BT_1479 ABC transporter ATP-binding protein, Bacteroides thetaiotaomicron [Q8A7P5]

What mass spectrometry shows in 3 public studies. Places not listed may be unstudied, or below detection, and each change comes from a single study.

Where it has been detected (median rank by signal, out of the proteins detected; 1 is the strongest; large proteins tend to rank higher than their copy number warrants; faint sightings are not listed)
* cultured cells  rank 1400 of 2100 (2 studies, 1200 to 1500)
* cultured cells (Bacteroides thetaiotaomicron with Agathobacter rectalis)  rank 1400 of 2000 (1 study)

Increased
* Bacteroides thetaiotaomicron VPI-5482 cultures in minimal medium | soy protein vs glucose as sole carbon source | 2.1x (n=3)